# MSMEG_1821 acyl-CoA dehydrogenase, Mycolicibacterium smegmatis

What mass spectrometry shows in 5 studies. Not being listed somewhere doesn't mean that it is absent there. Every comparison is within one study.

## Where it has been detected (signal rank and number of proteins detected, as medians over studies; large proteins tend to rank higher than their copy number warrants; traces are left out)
cultured cells	rank 340 of 3600 (4 studies, 160 to 460)

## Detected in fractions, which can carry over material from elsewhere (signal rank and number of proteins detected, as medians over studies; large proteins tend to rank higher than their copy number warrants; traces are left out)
cultured cells, soluble fraction	rank 380 of 1600 (1 study)
cultured cells, ribosomes	rank 810 of 3100 (1 study)